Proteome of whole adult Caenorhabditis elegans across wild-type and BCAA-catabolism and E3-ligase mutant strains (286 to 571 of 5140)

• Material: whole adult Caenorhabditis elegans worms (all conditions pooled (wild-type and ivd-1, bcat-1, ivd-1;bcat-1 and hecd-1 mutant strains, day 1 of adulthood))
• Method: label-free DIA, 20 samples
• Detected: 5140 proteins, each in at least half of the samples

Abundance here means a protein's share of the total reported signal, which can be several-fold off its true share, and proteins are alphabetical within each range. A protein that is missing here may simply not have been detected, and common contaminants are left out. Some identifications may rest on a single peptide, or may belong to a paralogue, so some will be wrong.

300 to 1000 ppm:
• aars-2 (Alanine--tRNA ligase, cytoplasmic)
• acaa-2 (ACetyl-CoA Acyltransferase 2 homolog)
• acdh-12 (Acyl CoA DeHydrogenase)
• acer-1 (ACEtyl-CoA Regulator)
• acs-13 (Fatty Acid CoA Synthetase family)
• act-2 (Actin-2)
• ads-1 (Alkyldihydroxyacetonephosphate synthase)
• adss-1 (Adenylosuccinate synthetase)
• aldo-1 (Fructose-bisphosphate aldolase 1)
• anc-1 (Nuclear anchorage protein 1)
• ant-1.1 (Adenine Nucleotide Translocator)
• asb-1 (ATP synthase F(0) complex subunit B1, mitochondrial)
• asg-2 (Probable ATP synthase subunit g 2, mitochondrial)
• asp-5 (ASpartyl Protease)
• asp-6 (Aspartic protease 6)
• C06A6.4 (Aminoacylase)
• C17F4.7 (MD-2-related lipid-recognition domain-containing protein)
• C18B2.5 (G domain-containing protein)
• C23G10.2 (RutC family protein C23G10.2)
• C30G12.2 (DeHydrogenases, Short chain)
• C32F10.8 (alanine transaminase)
• C35B1.5 (Thioredoxin domain-containing protein)
• C44E4.4 (Lupus La protein)
• C45B2.1 (Neuropeptide-Like Protein)
• cco-1 (Cytochrome C Oxidase)
• cct-1 (T-complex protein 1 subunit alpha)
• cct-3 (T-complex protein 1 subunit gamma)
• cct-4 (T-complex protein 1 subunit delta)
• cct-5 (T-complex protein 1 subunit epsilon)
• cct-6 (T-complex protein 1 subunit zeta)
• cct-8 (T-complex protein 1 subunit theta)
• CELE_F29B9.11 (Cytochrome c oxidase polypeptide VIIc)
• CELE_F44E5.1 (ATP synthase subunit e, mitochondrial)
• CELE_F44E7.4 (Insulin-degrading enzyme)
• CELE_F45H10.2 (Cytochrome b-c1 complex subunit 8)
• CELE_F59B1.2 (Secreted protein)
• CELE_F59C6.5 (NADH dehydrogenase [ubiquinone] 1 beta subcomplex subunit 10)
• CELE_K08E3.5 (UTP--glucose-1-phosphate uridylyltransferase)
• CELE_K12C11.1 (Xaa-Pro dipeptidase)
• CELE_M199.2 (Major sperm protein)
• CELE_T02G5.7 (Acetyl-CoA C-acetyltransferase)
• CELE_T02H6.11 (Cytochrome b-c1 complex subunit 7)
• CELE_T12D8.9 (Protein PFC0760c-like)
• CELE_T13F3.6 (T20D4.11-like domain-containing protein)
• CELE_W10C8.5 (arginine kinase)
• CELE_Y37E3.17 (Dimethylglycine dehydrogenase, mitochondrial)
• CELE_Y38F2AR.9 (Protein transport protein Sec61 subunit beta)
• CELE_Y43F8C.5 (SCP domain-containing protein)
• CELE_Y57A10A.23 (Thioredoxin domain-containing protein)
• CELE_Y63D3A.7 (NADH dehydrogenase [ubiquinone] 1 alpha subcomplex subunit 2)
• CELE_Y65B4A.6 (RNA helicase)
• cey-3 (C. Elegans Y-box)
• cey-4 (C. Elegans Y-box)
• chc-1 (Probable clathrin heavy chain 1)
• cmd-1 (Calmodulin)
• cox-5A (Cytochrome c oxidase subunit 5A, mitochondrial)
• cox-6A (Cytochrome c oxidase subunit 6A, mitochondrial)
• cpl-1 (Cathepsin L-like)
• cpr-5 (Cathepsin B-like cysteine proteinase 5)
• cpr-6 (Cathepsin B-like cysteine proteinase 6)
• cpz-1 (Cathepsin Z-1)
• cri-3 (Conserved regulator of innate immunity protein 3)
• ctc-2 (Cytochrome c oxidase subunit 2)
• ctps-1 (CTP synthase)
• cyc-2.2 (Probable cytochrome c 2.2)
• cyn-3 (Peptidyl-prolyl cis-trans isomerase 3)
• cyp-33c7 (CYtochrome P450 family)
• daf-2 (Insulin-like receptor)
• dars-1 (Aspartate--tRNA ligase, cytoplasmic)
• dhs-28 (DeHydrogenases, Short chain)
• dkc-1 (Putative H/ACA ribonucleoprotein complex subunit 4)
• dlat-1 (Dihydrolipoyllysine-residue acetyltransferase component of pyruvate dehydrogenase complex, mitochondrial)
• dpyd-1 (Dihydropyrimidine dehydrogenase [NADP(+)])
• ears-1 (Glutamyl(E) Amino-acyl tRNA Synthetase)
• ech-1.2 (Enoyl-CoA Hydratase)
• eef-1B.1 (Probable elongation factor 1-beta/1-delta 1)
• egl-45 (Eukaryotic translation initiation factor 3 subunit A)
• eif-2gamma (Eukaryotic Initiation Factor)
• eif-3.B (Eukaryotic translation initiation factor 3 subunit B)
• eif-3.j (Eukaryotic Initiation Factor)
• erfa-1 (Eukaryotic peptide chain release factor subunit 1)
• erfa-3 (Eukaryotic Release FActor homolog)
• F09E5.3 (Putative deoxyribose-phosphate aldolase)
• F37C4.5 (Protein F37C4.5)
• F53E2.2 (Actin-depolymerizing factor 1, isoforms a/b)
• F58F12.1 (ATP synthase subunit delta, mitochondrial)
• fah-1 (Fumarylacetoacetase)
• fkb-2 (Peptidylprolyl isomerase)
• fkb-6 (Peptidylprolyl isomerase)
• fum-1 (Probable fumarate hydratase, mitochondrial)
• fum-1 (FUMarase)
• gcst-1 (Aminomethyltransferase)
• gdi-1 (Rab GDP dissociation inhibitor)
• gei-14 (GEX Interacting protein)
• gldc-1 (Glycine cleavage system P protein)
• glh-1 (ATP-dependent RNA helicase glh-1)
• gln-3 (Glutamine synthetase)
• glp-4 (Valine--tRNA ligase)
• glrx-10 (Glutaredoxin-1)
• gmpr-1 (GMP reductase)
• got-1.2 (Aspartate aminotransferase, cytoplasmic)
• got-2.2 (Aspartate aminotransferase)
• gpd-1 (Glyceraldehyde-3-phosphate dehydrogenase 1)
• gpi-1 (Glucose-6-phosphate isomerase)
• gsr-1 (Glutathione reductase, mitochondrial)
• gst-1 (Glutathione S-transferase P)
• gst-7 (Probable glutathione S-transferase 7)
• gtbp-1 (Ras GTPase-activating protein-binding protein gtbp-1)
• hach-1 (3-hydroxyisobutyryl-CoA hydrolase, mitochondrial)
• hadb-1 (Probable 3-ketoacyl-CoA thiolase)
• hel-1 (Spliceosome RNA helicase DDX39B homolog)
• hip-1 (Hsp-70 Interacting Protein homolog)
• his-3 (Histone H2A)
• hmg-1.1 (HMG box domain-containing protein)
• hmg-1.2 (High mobility group protein 1.2)
• hpd-1 (4-hydroxyphenylpyruvate dioxygenase)
• hphd-1 (Hydroxyacid-oxoacid transhydrogenase, mitochondrial)
• hpo-18 (ATP synthase subunit epsilon, mitochondrial)
• hprt-1 (Hypoxanthine PhosphoRibosylTransferase homolog)
• hrp-2 (HnRNP A1 homolog)
• hsp-12.2 (Heat shock protein Hsp-12.2)
• hsp-4 (Endoplasmic reticulum chaperone BiP homolog)
• ifb-1 (Intermediate filament protein ifb-1)
• ifc-2 (Intermediate filament protein ifc-2)
• iff-2 (Eukaryotic translation initiation factor 5A-2)
• ipgm-1 (2,3-bisphosphoglycerate-independent phosphoglycerate mutase)
• irg-5 (Infection Response protein)
• isp-1 (Cytochrome b-c1 complex subunit Rieske, mitochondrial)
• kdp-1 (KASH (Klarsicht/ANC-1/Syne Homology) Domain Protein)
• ketn-1 (Kettin homolog)
• lap-2 (Putative aminopeptidase W07G4.4)
• lbp-1 (Fatty acid-binding protein homolog 1)
• lbp-2 (Fatty acid-binding protein homolog 2)
• lbp-9 (Lipid Binding Protein)
• ldh-1 (L-lactate dehydrogenase)
• ldp-1 (Lipid droplet localized protein)
• lea-1 (Plant Late Embryo Abundant (LEA) related)
• lec-3 (32 kDa beta-galactoside-binding lectin lec-3)
• let-767 (Very-long-chain 3-oxooacyl-coA reductase let-767)
• lmn-1 (Lamin-1)
• mars-1 (Methionine--tRNA ligase, cytoplasmic)
• mig-6 (Papilin)
• msd-2 (Major Sperm protein Domain containing)
• mua-6 (Intermediate filament protein ifa-2)
• mup-2 (Troponin T)
• myo-1 (Myosin-1)
• myo-2 (Myosin-2)
• ndua-5 (Probable NADH dehydrogenase [ubiquinone] 1 alpha subcomplex subunit 5)
• nex-1 (Annexin)
• nkb-3 (Probable sodium/potassium-transporting ATPase subunit beta-3)
• nlp-36 (Neuropeptide-like peptide 36)
• nol-5 (NucleOLar protein)
• nspd-5 (Nematode Specific Peptide family, group D)
• nucl-1 (Nucleolin homolog 1)
• nuo-5 (NADH Ubiquinone Oxidoreductase)
• ogdh-1 (2-oxoglutarate dehydrogenase, mitochondrial)
• paa-1 (Probable serine/threonine-protein phosphatase PP2A regulatory subunit)
• pad-2 (GDP-fucose protein O-fucosyltransferase 2)
• pam-1 (Puromycin-sensitive aminopeptidase)
• pars-1 (Prolyl Amino-acyl tRNA Synthetase)
• pas-1 (Proteasome subunit alpha type-6)
• pas-3 (Proteasome subunit alpha type-4)
• pas-5 (Proteasome subunit alpha type-5)
• pas-7 (Proteasome subunit alpha type-3)
• pbs-1 (Proteasome subunit beta type)
• pbs-2 (Proteasome subunit beta type)
• pbs-7 (Proteasome subunit beta)
• pcca-1 (Propionyl-CoA carboxylase alpha chain, mitochondrial)
• pck-1 (Phosphoenolypyruvate CarboxyKinase)
• pdhb-1 (Pyruvate dehydrogenase E1 component subunit beta, mitochondrial)
• pes-9 (Patterned Expression Site)
• pgk-1 (Probable phosphoglycerate kinase)
• pgl-1 (Guanyl-specific ribonuclease pgl-1)
• phb-1 (Mitochondrial prohibitin complex protein 1)
• phb-2 (Mitochondrial prohibitin complex protein 2)
• plp-1 (Transcriptional activator plp-1)
• prx-6 (Peroxisomal ATPase PEX1)
• pyp-1 (Inorganic pyrophosphatase 1)
• R53.4 (Putative ATP synthase subunit f, mitochondrial)
• rab-11.1 (Ras-related protein rab-11.1)
• ret-1 (Reticulon-like protein)
• ribo-1 (Dolichyl-diphosphooligosaccharide--protein glycosyltransferase subunit 1)
• rla-2 (Ribosomal protein, Large subunit, Acidic (P1))
• rmd-2 (Regulator of Microtubule Dynamics)
• rme-1 (Receptor Mediated Endocytosis)
• rpl-11.1 (Large ribosomal subunit protein uL5A)
• rpn-2 (26S proteasome non-ATPase regulatory subunit 1)
• rps-15 (Small ribosomal subunit protein uS19)
• rpt-2 (Probable 26S proteasome regulatory subunit 4)
• rpt-5 (26S protease regulatory subunit 6A)
• rsp-3 (Probable splicing factor, arginine/serine-rich 3)
• sars-1 (Probable serine--tRNA ligase, cytoplasmic)
• sdha-1 (Succinate dehydrogenase [ubiquinone] flavoprotein subunit, mitochondrial)
• sdhb-1 (Succinate dehydrogenase [ubiquinone] iron-sulfur subunit, mitochondrial)
• sgt-1 (Small Glutamine-rich Tetratrico repeat protein)
• snr-5 (Probable small nuclear ribonucleoprotein F)
• spl-1 (Sphingosine-1-phosphate lyase)
• spp-17 (SaPosin-like Protein family)
• sucl-1 (Succinate--CoA ligase [ADP/GDP-forming] subunit alpha, mitochondrial)
• sucl-2 (Succinate--CoA ligase)
• T25B9.9 (6-phosphogluconate dehydrogenase, decarboxylating)
• tars-1 (Threonine--tRNA ligase, cytoplasmic)
• tmem-131 (Transmembrane protein 131 homolog)
• tomm-20 (Mitochondrial import receptor subunit TOM20 homolog)
• trap-1 (TRanslocon-Associated Protein)
• trap-2 (Translocon-associated protein subunit beta)
• trap-4 (TRanslocon-Associated Protein)
• ttn-1 (Titin homolog)
• ttr-16 (Transthyretin-like protein 16)
• tufm-1 (Elongation factor Tu homologue)
• uba-1 (UBA (Human ubiquitin) related)
• uev-1 (Ubiquitin-conjugating enzyme E2 variant 1)
• unc-60 (Actin-depolymerizing factor 2, isoform c)
• upb-1 (UreidoPropionase Beta)
• vha-10 (Probable V-type proton ATPase subunit G)
• vha-11 (V-type proton ATPase subunit C)
• vha-14 (V-type proton ATPase subunit D)
• vha-15 (Probable V-type proton ATPase subunit H 2)
• vha-16 (Vacuolar H ATPase)
• ZC434.8 (Probable arginine kinase ZC434.8)

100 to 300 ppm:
• acp-6 (ACid Phosphatase family)
• alp-1 (ALP/Enigma encoding)
• ard-1 (Alcohol/Ribitol Dehydrogenase family)
• arf-3 (ADP-Ribosylation Factor related)
• art-1 (Probable very-long-chain enoyl-CoA reductase art-1)
• asp-14 (ASpartyl Protease)
• B0250.5 (Probable 3-hydroxyisobutyrate dehydrogenase, mitochondrial)
• bckd-1A (2-oxoisovalerate dehydrogenase subunit alpha, mitochondrial)
• C05C10.3 (Probable succinyl-CoA:3-ketoacid coenzyme A transferase, mitochondrial)
• C08F8.9 (Uncharacterized protein)
• C15H9.9 (Protein sleepless)
• C28H8.3 (Uncharacterized helicase C28H8.3)
• C31C9.2 (D-3-phosphoglycerate dehydrogenase)
• CELE_F42A10.5 (Protein CDV3 homolog)
• CELE_F44F1.4 (SKICH domain-containing protein)
• CELE_F45H10.3 (NADH dehydrogenase [ubiquinone] 1 alpha subcomplex subunit 7)
• CELE_R06C1.4 (RRM domain-containing protein)
• CELE_T06E4.8 (Intrinsically Disordered Protein, class C)
• CELE_T27E9.2 (Cytochrome b-c1 complex subunit 6)
• CELE_Y105E8A.25 (DH domain-containing protein)
• cku-80 (ATP-dependent DNA helicase II subunit 2)
• clu-1 (Clustered mitochondria protein homolog)
• copa-1 (Coatomer subunit alpha)
• copb-2 (Probable coatomer subunit beta')
• cyn-1 (Peptidyl-prolyl cis-trans isomerase 1)
• dlst-1 (DihydroLipoamide S-SuccinylTransferase)
• eif-1.a (Eukaryotic Initiation Factor)
• eif-2alpha (Eukaryotic Initiation Factor)
• eif-3.C (Eukaryotic translation initiation factor 3 subunit C)
• elo-1 (Long chain fatty acid elongase 1)
• erm-1 (Moesin/ezrin/radixin homolog 1)
• fars-3 (Phenylalanine--tRNA ligase beta subunit)
• fat-2 (Delta(12) fatty acid desaturase fat-2)
• fbp-1 (Fructose-1,6-BiPhosphatase)
• gars-1 (Glycine--tRNA ligase)
• gpdh-2 (Probable glycerol-3-phosphate dehydrogenase 2)
• gpx-2 (Glutathione peroxidase 2)
• gsp-2 (Serine/threonine-protein phosphatase PP1-beta)
• gst-26 (Glutathione S-Transferase)
• hecw-1 (E3 ubiquitin-protein ligase hecw-1)
• iars-1 (Isoleucine--tRNA ligase, cytoplasmic)
• ifg-1 (Initiation Factor 4G (eIF4G) family)
• kars-1 (Lysine--tRNA ligase)
• mlc-2 (Myosin regulatory light chain 2)
• myo-5 (MYOsin heavy chain structural genes)
• nars-1 (Asparagine--tRNA ligase, cytoplasmic)
• ndua-12 (Probable NADH dehydrogenase [ubiquinone] 1 alpha subcomplex subunit 12)
• nkb-1 (Sodium/potassium-transporting ATPase subunit beta-1)
• nsf-1 (Vesicle-fusing ATPase)
• nuo-4 (NADH dehydrogenase [ubiquinone] 1 alpha subcomplex subunit 10, mitochondrial)
• pbs-5 (Proteasome subunit pbs-5)
• pdi-6 (Protein disulfide-isomerase A6 homolog)
• rab-1 (RAB family)
• rpn-7 (26S proteasome non-ATPase regulatory subunit 6)
• rpt-1 (26S proteasome regulatory subunit 7)
• rpt-4 (Probable 26S proteasome regulatory subunit 10B)
• sec-61.G (Protein transport protein Sec61 subunit gamma)
• sqd-1 (Homologous to Drosophila SQD (Squid) protein)
• ssp-9 (Sperm-specific class P protein 9/11)
• sti-1 (Stress-induced-phosphoprotein 1)
• tag-18 (Uncharacterized protein)
• tcc-1 (Transmembrane and Coiled-Coil protein)
• ucr-2.1 (Ubiquinol-Cytochrome c oxidoReductase complex)
• ucr-2.2 (Ubiquinol-Cytochrome c oxidoReductase complex)
• wars-1 (Tryptophanyl(W) Amino-acyl tRNA Synthetase)
• ZK1307.1 (Uncharacterized protein ZK1307.1)